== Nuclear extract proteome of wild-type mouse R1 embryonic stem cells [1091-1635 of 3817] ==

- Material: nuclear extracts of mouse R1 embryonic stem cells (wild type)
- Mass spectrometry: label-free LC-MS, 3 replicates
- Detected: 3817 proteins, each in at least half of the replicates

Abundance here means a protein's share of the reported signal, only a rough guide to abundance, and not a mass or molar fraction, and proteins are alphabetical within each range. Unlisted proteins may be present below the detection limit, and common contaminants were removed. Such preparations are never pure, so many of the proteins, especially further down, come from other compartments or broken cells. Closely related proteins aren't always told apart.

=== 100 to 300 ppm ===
Aaas (Aladin); Abcf2 (ATP-binding cassette sub-family F member 2); Acsl3 (Fatty acid CoA ligase Acsl3); Actr5 (Actin-related protein 5); Actr8 (Actin-related protein 8); Aebp2 (Zinc finger protein AEBP2); Aen (Apoptosis-enhancing nuclease); Afdn (Afadin); Ahdc1 (Transcription factor Gibbin); Anapc2 (Anaphase-promoting complex subunit 2); Anapc5 (Anaphase-promoting complex subunit 5).
Ankrd11 (Ankyrin repeat domain-containing protein 11); Anxa2 (Annexin A2); Arid2 (AT-rich interactive domain-containing protein 2); Arid3b (AT-rich interactive domain-containing protein 3B); Arid4a (AT-rich interactive domain-containing protein 4A); Arih1 (E3 ubiquitin-protein ligase ARIH1); Arpc4 (Actin-related protein 2/3 complex subunit 4); Ass1 (Argininosuccinate synthase); Atp1b1 (Sodium/potassium-transporting ATPase subunit beta-1); Atp5mg (ATP synthase F(0) complex subunit g, mitochondrial); Aurka (Aurora kinase A).
Baz1b (Tyrosine-protein kinase BAZ1B); Baz2a (Bromodomain adjacent to zinc finger domain protein 2A); Bcam (Basal cell adhesion molecule); Bclaf3 (BCLAF1 and THRAP3 family member 3); Bdh1 (D-beta-hydroxybutyrate dehydrogenase, mitochondrial); Brd9 (Bromodomain-containing protein 9); Bysl (Bystin); Capzb (F-actin-capping protein subunit beta); Cbll1 (E3 ubiquitin-protein ligase Hakai); Ccna2 (Cyclin-A2); Cd9 (CD9 antigen).
Cdc23 (Cell division cycle protein 23 homolog); Cdc40 (Pre-mRNA-processing factor 17); Cdc42 (Cell division control protein 42 homolog); Cdkn2aip (CDKN2A-interacting protein); Ckap2 (Cytoskeleton-associated protein 2); Cks2 (Cyclin-dependent kinases regulatory subunit 2); Clasp1 (CLIP-associating protein 1); Cnot1 (CCR4-NOT transcription complex subunit 1); Coro1b (Coronin-1B); Cox5a (Cytochrome c oxidase subunit 5A, mitochondrial); Csrp2 (Cysteine and glycine-rich protein 2).
Ctbp1 (C-terminal-binding protein 1); Cxxc1 (CXXC-type zinc finger protein 1); Dap3 (Small ribosomal subunit protein mS29); Dars1 (Aspartate--tRNA ligase, cytoplasmic); Ddx27 (Probable ATP-dependent RNA helicase DDX27); Ddx3y (ATP-dependent RNA helicase DDX3Y); Ddx41 (Probable ATP-dependent RNA helicase DDX41); Ddx6 (Probable ATP-dependent RNA helicase DDX6); Dhrs4 (Dehydrogenase/reductase SDR family member 4); Dhx33 (ATP-dependent RNA helicase DHX33); Dhx38 (Pre-mRNA-splicing factor ATP-dependent RNA helicase PRP16).
Dlat (Dihydrolipoyllysine-residue acetyltransferase component of pyruvate dehydrogenase complex, mitochondrial); Dld (Dihydrolipoyl dehydrogenase, mitochondrial); Dlg1 (Disks large homolog 1); Dnm2 (Dynamin-2); Eefsec (Selenocysteine-specific elongation factor); Ehd4 (EH domain-containing protein 4); Ehmt1 (Histone-lysine N-methyltransferase EHMT1); Eif1/Eif1b (Eukaryotic translation initiation factor 1); Eif4g1 (Eukaryotic translation initiation factor 4 gamma 1); Eif5 (Eukaryotic translation initiation factor 5); Elob (Elongin-B).
Eloc (Elongin-C); Emsy (BRCA2-interacting transcriptional repressor EMSY); Eny2 (Transcription and mRNA export factor ENY2); Etfdh (Electron transfer flavoprotein-ubiquinone oxidoreductase, mitochondrial); Exoc4 (Exocyst complex component 4); Exosc2 (Exosome complex component RRP4); Exosc3 (Exosome complex component RRP40); Exosc7 (Exosome complex exonuclease RRP42); Exosc9 (Exosome complex component RRP45); Fam50a (Protein FAM50A); Fhl1 (Four and a half LIM domains protein 1).
Fkbp9 (Peptidyl-prolyl cis-trans isomerase FKBP9); Fn1 (Fibronectin); Gabarapl2 (Gamma-aminobutyric acid receptor-associated protein-like 2); Gnai2 (Guanine nucleotide-binding protein G(i) subunit alpha-2); Gtf2e1 (General transcription factor IIE subunit 1); Gtf2e2 (General transcription factor IIE subunit 2); Gtf2h1 (General transcription factor IIH subunit 1); Gtf2h2 (General transcription factor IIH subunit 2); Gtf2h4 (General transcription factor IIH subunit 4); Gtf3c5 (General transcription factor 3C polypeptide 5); Hdac6 (Protein deacetylase HDAC6).
Hira (Protein HIRA); Hirip3 (HIRA-interacting protein 3); Hmgn2 (Non-histone chromosomal protein HMG-17); Hnrnpul1 (Heterogeneous nuclear ribonucleoprotein U-like protein 1); Hpf1 (Histone PARylation factor 1); Iars2 (Isoleucine--tRNA ligase, mitochondrial); Ice1 (Little elongation complex subunit 1); Idh3a (Isocitrate dehydrogenase [NAD] subunit alpha, mitochondrial); Idh3b (Isocitrate dehydrogenase); Immt (MICOS complex subunit Mic60); Ints12 (Integrator complex subunit 12).
Ints14 (Integrator complex subunit 14); Irf2bp1 (Interferon regulatory factor 2-binding protein 1); Jup (Junction plakoglobin); Kansl1 (KAT8 regulatory NSL complex subunit 1); Kansl3 (KAT8 regulatory NSL complex subunit 3); Kat6b (Histone acetyltransferase KAT6B); Kdm2b (Lysine-specific demethylase 2B); Kdm3b (Lysine-specific demethylase 3B); Kif18b (Kinesin-like protein KIF18B); Klhdc4 (Kelch domain-containing protein 4); Kmt2c (Histone-lysine N-methyltransferase 2C).
Kpna6 (Importin subunit alpha-7); L3mbtl2 (Lethal(3)malignant brain tumor-like protein 2); Lemd3 (Inner nuclear membrane protein Man1); Leng8 (Leukocyte receptor cluster member 8 homolog); Lims1 (LIM and senescent cell antigen-like-containing domain protein); Lin28a (Protein lin-28 homolog A); Lman1 (Protein ERGIC-53); Lman2 (Vesicular integral-membrane protein VIP36); Lrrc40 (Leucine-rich repeat-containing protein 40); Lsm2 (U6 snRNA-associated Sm-like protein LSm2); Lsm3 (U6 snRNA-associated Sm-like protein LSm3).
Lsm8 (U6 snRNA-associated Sm-like protein LSm8); Ly75 (Lymphocyte antigen 75); Mad2l1 (Mitotic spindle assembly checkpoint protein MAD2A); Max (Protein max); Mcrs1 (Microspherule protein 1); Med23 (Mediator of RNA polymerase II transcription subunit 23); Mideas (Mitotic deacetylase associated SANT domain protein); Mlh1 (DNA mismatch repair protein MLH1); Mpdu1 (Mannose-P-dolichol utilization defect 1 protein); Mpg (DNA-3-methyladenine glycosylase); Mphosph8 (M-phase phosphoprotein 8).
Mrpl39 (Large ribosomal subunit protein mL39); Mrps22 (Small ribosomal subunit protein mS22); Mrps31 (Small ribosomal subunit protein mS31); Msmo1 (Methylsterol monooxygenase 1); Mtatp8 (ATP synthase F(0) complex subunit 8); Mtco2 (Cytochrome c oxidase subunit 2); Nanog (Homeobox protein NANOG); Nckap1 (Nck-associated protein 1); Ncoa5 (Nuclear receptor coactivator 5); Ncor1 (Nuclear receptor corepressor 1); Ndc1 (Nucleoporin NDC1).
Nelfcd (Negative elongation factor D); Nfatc2ip (NFATC2-interacting protein); Nipsnap1 (Protein NipSnap homolog 1); Nom1 (Nucleolar MIF4G domain-containing protein 1); Nop16 (Nucleolar protein 16); Nosip (Nitric oxide synthase-interacting protein); Nrf1 (Nrf1 protein); Nsmce3 (Non-structural maintenance of chromosomes element 3 homolog); Oard1 (ADP-ribose glycohydrolase OARD1); Ogdhl (2-oxoglutarate dehydrogenase-like, mitochondrial); Pacsin2 (Protein kinase C and casein kinase substrate in neurons protein 2).
Pak4 (Serine/threonine-protein kinase PAK 4); Palm3 (Paralemmin-3); Pals2 (Protein PALS2); Pcgf6 (Polycomb group RING finger protein 6); Pcid2 (PCI domain-containing protein 2); Pcnp (PEST proteolytic signal-containing nuclear protein); Pgrmc2 (Membrane-associated progesterone receptor component 2); Pml (Protein PML); Pmpca (Mitochondrial-processing peptidase subunit alpha); Pms1 (PMS1 homolog 1, mismatch repair system component); Pola1 (DNA polymerase alpha catalytic subunit).
Polr2c (DNA-directed RNA polymerase II subunit RPB3); Ppil4 (Peptidyl-prolyl cis-trans isomerase-like 4); Pqbp1 (Polyglutamine-binding protein 1); Prcc (Papillary Renal Cell carcinoma (Translocation-associated)); Psmc3ip (Homologous-pairing protein 2 homolog); Ptcd3 (Small ribosomal subunit protein mS39); Ptges3 (Prostaglandin E synthase 3); Ptrh2 (Peptidyl-tRNA hydrolase 2, mitochondrial); Pum3 (Pumilio homolog 3); Pwp1 (Periodic tryptophan protein 1 homolog); Rab18 (Ras-related protein Rab-18).
Rab6a/Rab6b (Ras-related protein Rab-6A); Rab8a (Ras-related protein Rab-8A); Rac1/Rac3 (Ras-related C3 botulinum toxin substrate 1); Rad23b (UV excision repair protein RAD23 homolog B); Rap1b (Ras-related protein Rap-1b); Rbm42 (RNA-binding protein 42); Rbpms2 (RNA-binding protein with multiple splicing 2); Rex2 (Reduced expression 2); Rhoa/Rhoc (Transforming protein RhoA); Rnaseh2a (Ribonuclease H2 subunit A); Rpl35 (Large ribosomal subunit protein uL29).
Rpl36a (Large ribosomal subunit protein eL42); Rpl38 (Large ribosomal subunit protein eL38); Rprd1b (Regulation of nuclear pre-mRNA domain-containing protein 1B); Rps24 (Small ribosomal subunit protein eS24); Rrbp1 (Ribosome-binding protein 1); Rrm1 (Ribonucleoside-diphosphate reductase large subunit); Sec23a (Protein transport protein Sec23A); Senp1 (Sentrin-specific protease 1); Shprh (E3 ubiquitin-protein ligase SHPRH); Slc2a1 (Solute carrier family 2, facilitated glucose transporter member 1); Slc4a1ap (Solute carrier family 4 (anion exchanger), member 1, adaptor protein).
Slirp (SRA stem-loop-interacting RNA-binding protein, mitochondrial); Srek1 (Splicing regulatory glutamine/lysine-rich protein 1); Srp72 (Signal recognition particle subunit SRP72); Srprb (Signal recognition particle receptor subunit beta); Ss18 (Protein SSXT); Ssbp1 (Single-stranded DNA-binding protein, mitochondrial); Supv3l1 (ATP-dependent RNA helicase SUPV3L1, mitochondrial); Taf10 (Transcription initiation factor TFIID subunit 10); Taf15 (TATA-binding protein-associated factor 2N); Taf2 (Transcription initiation factor TFIID subunit 2); Taok1 (Serine/threonine-protein kinase TAO1).
Tbrg4 (FAST kinase domain-containing protein 4); Tdp1 (Tyrosyl-DNA phosphodiesterase 1); Tfam (Transcription factor A, mitochondrial); Thyn1 (Thymocyte nuclear protein 1); Ticrr (Treslin); Timm50 (Mitochondrial import inner membrane translocase subunit TIM50); Timm8a1 (Mitochondrial import inner membrane translocase subunit Tim8 A); Tma16 (Translation machinery-associated protein 16); Tma7 (Translation machinery-associated protein 7); Tor1aip1 (Torsin-1A-interacting protein 1); Trap1 (Heat shock protein 75 kDa, mitochondrial).
Tsr1 (Pre-rRNA-processing protein TSR1 homolog); Ube2d3 (Ubiquitin-conjugating enzyme E2 D3); Ube2s (Ubiquitin-conjugating enzyme E2 S); Uqcrb (Cytochrome b-c1 complex subunit 7); Usp36 (Ubiquitin carboxyl-terminal hydrolase 36); Vasp (Vasodilator-stimulated phosphoprotein); Vps35 (Vacuolar protein sorting-associated protein 35); Vps72 (Vacuolar protein sorting-associated protein 72 homolog); Yars1 (Tyrosine--tRNA ligase, cytoplasmic); Yme1l1 (ATP-dependent zinc metalloprotease YME1L1); Znf451 (E3 SUMO-protein ligase ZNF451).
Znf512 (Zinc finger protein 512); Znf516 (Zinc finger protein 516); Znf655 (Zinc finger protein 655); Zranb2 (Zinc finger Ran-binding domain-containing protein 2).

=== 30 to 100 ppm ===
2310022A10Rik (Uncharacterized protein C19orf47 homolog); Aatf (Protein AATF); Abcb7 (Iron-sulfur clusters transporter ABCB7, mitochondrial); Acad9 (Complex I assembly factor ACAD9, mitochondrial); Acads (Short-chain specific acyl-CoA dehydrogenase, mitochondrial); Acd (Adrenocortical dysplasia protein); Aco1 (Cytoplasmic aconitate hydratase); Actn1 (Alpha-actinin-1); Aff4 (AF4/FMR2 family member 4); Afg3l1 (Mitochondrial inner membrane m-AAA protease component AFG3L1); Akap1 (A-kinase anchor protein 1, mitochondrial); Akap8 (A-kinase anchor protein 8).
Akr1b1 (Aldo-keto reductase family 1 member B1); Alg2 (Alpha-1,3/1,6-mannosyltransferase ALG2); Alpl (Alkaline phosphatase, tissue-nonspecific isozyme); Amt (Aminomethyltransferase, mitochondrial); Anapc10 (Anaphase-promoting complex subunit 10); Anapc4 (Anaphase-promoting complex subunit 4); Anp32b (Acidic leucine-rich nuclear phosphoprotein 32 family member B); Arid1b (AT-rich interactive domain-containing protein 1B); Arid5b (AT-rich interactive domain-containing protein 5B); Arpc1a (Actin-related protein 2/3 complex subunit 1A); Arpc5 (Actin-related protein 2/3 complex subunit 5); Asns (Asparagine synthetase [glutamine-hydrolyzing]).
Atp13a1 (Endoplasmic reticulum transmembrane helix translocase); Atp1b3 (Sodium/potassium-transporting ATPase subunit beta-3); Atp2b1 (Plasma membrane calcium-transporting ATPase 1); Atp5mk (ATP synthase F(0) complex subunit k, mitochondrial); Atr (Serine/threonine-protein kinase ATR); Atxn2l (Ataxin-2-like protein); AU018091 (Expressed sequence AU018091); Banp (Protein BANP); Brd7 (Bromodomain-containing protein 7); Brms1l (Breast cancer metastasis-suppressor 1-like protein); Bud13 (BUD13 homolog); Cald1 (Caldesmon 1).
Calu (Calumenin); Capza2 (F-actin-capping protein subunit alpha-2); Ccar2 (Cell cycle and apoptosis regulator protein 2); Ccnt1 (Cyclin-T1); Cdc20 (Cell division cycle protein 20 homolog); Cdc6 (Cell division control protein 6 homolog); Cdk13 (Cyclin-dependent kinase 13); Cdv3 (Protein CDV3); Cfap20 (Cilia- and flagella-associated protein 20); Chd2 (Chromodomain-helicase-DNA-binding protein 2); Chek1 (Serine/threonine-protein kinase Chk1); Chlsn (Cholesin).
Chmp1a (Charged multivesicular body protein 1a); Cirbp (Cold-inducible RNA-binding protein); Cisd1 (CDGSH iron-sulfur domain-containing protein 1); Cit (Citron Rho-interacting kinase); Clpb (Mitochondrial disaggregase); Clpx (ATP-dependent clpX-like chaperone, mitochondrial); Colgalt1 (Procollagen galactosyltransferase 1); Copa (Coatomer subunit alpha); Creb1 (Cyclic AMP-responsive element-binding protein 1); Cul2 (Cullin-2); Cul3 (Cullin-3); Cwf19l2 (CWF19-like protein 2).
Cyb5a (Cytochrome b5); Cycs (Cytochrome c, somatic); Dad1 (Dolichyl-diphosphooligosaccharide--protein glycosyltransferase subunit DAD1); Daxx (Death domain-associated protein 6); Dcaf13 (DDB1- and CUL4-associated factor 13); Dctn2 (Dynactin subunit 2); Ddx31 (ATP-dependent DNA helicase DDX31); Dhcr24 (Delta(24)-sterol reductase); Dhx16 (Pre-mRNA-splicing factor ATP-dependent RNA helicase DHX16); Dhx30 (ATP-dependent RNA helicase DHX30); Dhx36 (ATP-dependent DNA/RNA helicase DHX36); Dlst (Dihydrolipoyllysine-residue succinyltransferase component of 2-oxoglutarate dehydrogenase complex, mitochondrial).
Dnaja3 (DnaJ homolog subfamily A member 3, mitochondrial); Dnajb11 (DnaJ homolog subfamily B member 11); Dnajc10 (DnaJ homolog subfamily C member 10); Dnajc2 (DnaJ homolog subfamily C member 2); Dppa4 (Developmental pluripotency-associated protein 4); Dsg2 (Desmoglein-2); Dync1li1 (Cytoplasmic dynein 1 light intermediate chain 1); Edc4 (Enhancer of mRNA-decapping protein 4); Ehmt2 (Histone-lysine N-methyltransferase EHMT2); Eif2d (Eukaryotic translation initiation factor 2D); Eif3a (Eukaryotic translation initiation factor 3 subunit A); Eif3d (Eukaryotic translation initiation factor 3 subunit D).
Eif3f (Eukaryotic translation initiation factor 3 subunit F); Elf2 (E74-like factor 2); Ell (RNA polymerase II elongation factor ELL); Enah (Protein enabled homolog); Epha2 (Ephrin type-A receptor 2); Eri1 (3'-5' exoribonuclease 1); Erp29 (Endoplasmic reticulum resident protein 29); Espl1 (Separin); Etf1 (Eukaryotic peptide chain release factor subunit 1); Etfa (Electron transfer flavoprotein subunit alpha, mitochondrial); Etfb (Electron transfer flavoprotein subunit beta); Exosc1 (Exosome complex component CSL4).
Exosc4 (Exosome complex component RRP41); Exosc5 (Exosome complex component RRP46); Exosc6 (Exosome complex component MTR3); Exosc8 (Exosome complex component RRP43); Fermt2 (Fermitin family homolog 2); Fkbp4 (Peptidyl-prolyl cis-trans isomerase FKBP4); Fkbp8 (Peptidyl-prolyl cis-trans isomerase FKBP8); Gcdh (Glutaryl-CoA dehydrogenase, mitochondrial); Gcn1 (Stalled ribosome sensor GCN1); Gfm1 (Elongation factor G, mitochondrial); Gnl2 (Nucleolar GTP-binding protein 2); Gnl3l (Guanine nucleotide-binding protein-like 3-like protein).
Golgb1 (Golgin B1); Gon4l (GON-4-like protein); Gpatch4 (G patch domain-containing protein 4); Gpx7 (Glutathione peroxidase 7); Grb2 (Growth factor receptor-bound protein 2); Grpel1 (GrpE protein homolog 1, mitochondrial); H1f10 (H1 histone family, member X); Hdlbp (Vigilin); Hic2 (Hypermethylated in cancer 2 protein); Hip1 (Huntingtin-interacting protein 1); Hk1 (Hexokinase-1); Hsd17b12 (Very-long-chain 3-oxoacyl-CoA reductase).
Hspa14 (Heat shock 70 kDa protein 14); Hspb1 (Heat shock protein beta-1); Hyou1 (Hypoxia up-regulated protein 1); Idh3g (Isocitrate dehydrogenase [NAD] subunit gamma 1, mitochondrial); Ipo5 (Importin-5); Irf2bp2 (Interferon regulatory factor 2-binding protein 2); Iws1 (Protein IWS1 homolog); Kansl2 (KAT8 regulatory NSL complex subunit 2); Kars1 (Lysine--tRNA ligase); Kat8 (Histone acetyltransferase KAT8); Kdm4a (Lysine-specific demethylase 4A); Kdm4c (Lysine-specific demethylase 4C).
Kdm5a (Lysine-specific demethylase 5A); Kdm5b (Lysine-specific demethylase 5B); Khdc4 (KH homology domain-containing protein 4); Kif22 (Kinesin-like protein KIF22); Kifc5b (Kinesin-like protein); Larp4 (La-related protein 4); Lasp1 (LIM and SH3 domain protein 1); Lima1 (LIM domain and actin-binding protein 1); Lmnb2 (Lamin-B2); Lsm6 (U6 snRNA-associated Sm-like protein LSm6); Luzp1 (Leucine zipper protein 1); Mak16 (Protein MAK16 homolog).
Maoa (Amine oxidase [flavin-containing] A); Mapre2 (Microtubule-associated protein RP/EB family member 2); Mau2 (MAU2 chromatid cohesion factor homolog); mCG_120563 (High mobility group protein HMG-I/HMG-Y); Med12 (Mediator of RNA polymerase II transcription subunit 12); Med14 (Mediator of RNA polymerase II transcription subunit 14); Med16 (Mediator of RNA polymerase II transcription subunit 16); Med17 (Mediator of RNA polymerase II transcription subunit 17); Mettl16 (RNA N(6)-adenosine-methyltransferase METTL16); Mif (Macrophage migration inhibitory factor); Mllt10 (Protein AF-10); Mnd1 (Meiotic nuclear division protein 1 homolog).
Mprip (Myosin phosphatase Rho-interacting protein); Mrfap1 (MORF4 family-associated protein 1); Mrpl45 (Large ribosomal subunit protein mL45); Mrps23 (Small ribosomal subunit protein mS23); Mrps27 (Small ribosomal subunit protein mS27); Mrrf (Ribosome-recycling factor, mitochondrial); Mtbp (Mdm2-binding protein); Mtch2 (Mitochondrial carrier homolog 2); Mthfd1 (C-1-tetrahydrofolate synthase, cytoplasmic); Myl12b/Myl9 (Myosin regulatory light chain 12B); Myo1c (Unconventional myosin-Ic); Myof (Myoferlin).
Naa25 (N-alpha-acetyltransferase 25, NatB auxiliary subunit); Naa50 (N-alpha-acetyltransferase 50); Ncaph2 (Condensin-2 complex subunit H2); Ncor2 (Nuclear receptor corepressor 2); Ndufa9 (NADH dehydrogenase [ubiquinone] 1 alpha subcomplex subunit 9, mitochondrial); Ndufb10 (NADH dehydrogenase [ubiquinone] 1 beta subcomplex subunit 10); Ndufs2 (NADH dehydrogenase [ubiquinone] iron-sulfur protein 2, mitochondrial); Ndufv1 (NADH dehydrogenase [ubiquinone] flavoprotein 1, mitochondrial); Nelfa (Negative elongation factor A); Nelfb (Negative elongation factor B); Nelfe (Negative elongation factor E); Nfyc (Nuclear transcription factor Y subunit gamma).
Nifk (MKI67 FHA domain-interacting nucleolar phosphoprotein); Nipsnap3b (Protein NipSnap homolog 3B); Nmd3 (60S ribosomal export protein NMD3); Nol10 (Nucleolar protein 10); Nomo1 (BOS complex subunit NOMO1); Nop9 (Nucleolar protein 9); Nras (GTPase NRas); Nsmce1 (Non-structural maintenance of chromosomes element 1 homolog); Nsmce2 (E3 SUMO-protein ligase NSE2); Nsmce4a (Non-structural maintenance of chromosomes element 4); Nsun5 (28S rRNA (cytosine-C(5))-methyltransferase); Nusap1 (Nucleolar and spindle-associated protein 1).
Nxt1 (NTF2-related export protein 1); Oat (Ornithine aminotransferase, mitochondrial); Odf2 (Outer dense fiber protein 2); Ola1 (Obg-like ATPase 1); Orc6 (Origin recognition complex subunit 6); P33monox (Putative monooxygenase p33MONOX); P3h1 (Prolyl 3-hydroxylase 1); Padi4 (Protein-arginine deiminase type-4); Parn (Poly(A)-specific ribonuclease PARN); Parvb (Beta-parvin); Pcm1 (Pericentriolar material 1 protein); Pdcd6 (Programmed cell death protein 6).
Pdia5 (Protein disulfide-isomerase A5); Pecr (Peroxisomal trans-2-enoyl-CoA reductase); Pfn1 (Profilin-1); Pgam5 (Serine/threonine-protein phosphatase PGAM5, mitochondrial); Pgrmc1 (Membrane-associated progesterone receptor component 1); Phf23 (PHD finger protein 23); Phf8 (Histone lysine demethylase PHF8); Pias2 (E3 SUMO-protein ligase PIAS2); Pisd (Phosphatidylserine decarboxylase proenzyme, mitochondrial); Plcb4 (Phosphoinositide phospholipase C); Poglut1 (Protein O-glucosyltransferase 1); Pola2 (DNA polymerase alpha subunit B).
Polb (DNA polymerase beta); Polr1d (DNA-directed RNA polymerases I and III subunit RPAC2); Polr2g (DNA-directed RNA polymerase II subunit RPB7); Pom121 (Nuclear envelope pore membrane protein POM 121); Ptma (Prothymosin alpha); Ptpn6 (Tyrosine-protein phosphatase non-receptor type 6); Q922M7 (Ashwin); Rab11b (Ras-related protein Rab-11B); Rab5c (Ras-related protein Rab-5C); Rad51 (DNA repair protein RAD51 homolog 1); Rad54l (DNA repair and recombination protein RAD54-like); Rbfox2 (RNA binding protein fox-1 homolog 2).
Rbm34 (RNA-binding protein 34); Rbm45 (RNA-binding protein 45); Recql (ATP-dependent DNA helicase Q1); Recql5 (ATP-dependent DNA helicase Q5); Rexo4 (RNA exonuclease 4); Rpa2 (Replication protein A 32 kDa subunit); Rpa3 (Replication protein A 14 kDa subunit); Rpf2 (Ribosome production factor 2 homolog); Rpl29 (Large ribosomal subunit protein eL29); Rpp40 (Ribonuclease P protein subunit p40); Rps15a (Small ribosomal subunit protein uS8); Rps29 (Small ribosomal subunit protein uS14).
Rrs1 (Ribosome biogenesis regulatory protein homolog); Rsu1 (Ras suppressor protein 1); Rxrb (Retinoic acid receptor RXR-beta); Sall3 (Sal-like protein 3); Samd1 (Sterile alpha motif domain-containing protein 1); Sap30bp (SAP30-binding protein); Scaf4 (SR-related and CTD-associated factor 4); Selenoh (Selenoprotein H); Sephs1 (Selenide, water dikinase 1); Septin10 (Septin-10); Serpinh1 (Serpin H1); Setd2 (Histone-lysine N-methyltransferase SETD2).
Sgpl1 (Sphingosine-1-phosphate lyase 1); Sin3b (Paired amphipathic helix protein Sin3b); Ska3 (SKA complex subunit 3); Slc16a1 (Monocarboxylate transporter 1); Slx9 (Ribosome biogenesis protein SLX9 homolog); Sod1 (Superoxide dismutase [Cu-Zn]); Sod2 (Superoxide dismutase [Mn], mitochondrial); Sp2 (Transcription factor Sp2); Spout1 (28S rRNA (uridine-N(3))-methyltransferase); Srp54 (Signal recognition particle subunit SRP54); Srp68 (Signal recognition particle subunit SRP68); Srpra (Signal recognition particle receptor subunit alpha).
Stag3 (Cohesin subunit SA-3); Sumf2 (Inactive C-alpha-formylglycine-generating enzyme 2); Sun1 (SUN domain-containing protein 1); Sun2 (SUN domain-containing protein 2); Surf4 (Surfeit locus protein 4); Tada3 (Transcriptional adapter 3); Taf8 (Transcription initiation factor TFIID subunit 8); Tbx3 (T-box transcription factor TBX3); Tcea3 (Transcription elongation factor A protein 3); Tcf20 (Transcription factor 20); Terf2 (Telomeric repeat-binding factor 2); Timm8b (Mitochondrial import inner membrane translocase subunit Tim8 B).
Tinf2 (TERF1-interacting nuclear factor 2); Tln1 (Talin-1); Tln2 (Talin-2); Toe1 (Target of EGR1 protein 1); Trim25 (E3 ubiquitin/ISG15 ligase TRIM25); Trim33 (E3 ubiquitin-protein ligase TRIM33); Triobp (TRIO and F-actin-binding protein); Trmt1l (tRNA (guanine(27)-N(2))-dimethyltransferase); Tubb2b (Tubulin beta-2B chain); Txlna (Alpha-taxilin); Txn (Thioredoxin); Ubl5 (Ubiquitin-like protein 5).
Ubp1 (Upstream-binding protein 1); Ubqln4 (Ubiquilin-4); Ung (Uracil-DNA glycosylase); Usf1 (Upstream stimulatory factor 1); Vdac3 (Non-selective voltage-gated ion channel VDAC3); Vrk3 (Serine/threonine-protein kinase VRK3); Wdr48 (WD repeat-containing protein 48); Wdr74 (WD repeat-containing protein 74); Xpc (DNA repair protein complementing XP-C cells homolog); Xpo5 (Exportin-5); Ywhah (14-3-3 protein eta); Zbtb10 (Zinc finger and BTB domain containing 10).
Zbtb44 (Zinc finger and BTB domain-containing protein 44); Zfp512b (Zinc finger protein 512B); Zmym3 (Zinc finger MYM-type protein 3); Znf143 (Zinc finger protein 143); Znf185 (Zinc finger protein 185); Znf296 (Zinc finger protein 296); Znf462 (Zinc finger protein 462); Znf706 (Zinc finger protein 706); Znf830 (Zinc finger protein 830); Zscan10 (Zinc finger and SCAN domain-containing protein 10).